Neurospora crassa NCU06556, Thioredoxin II

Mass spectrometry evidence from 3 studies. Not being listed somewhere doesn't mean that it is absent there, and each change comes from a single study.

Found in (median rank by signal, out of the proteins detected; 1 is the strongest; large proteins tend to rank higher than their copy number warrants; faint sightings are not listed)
cultured cells | rank 320 of 3200 (2 studies, 230 to 420)
mycelium | rank 1700 of 3600 (1 study)
conidia | rank 1900 of 3600 (1 study)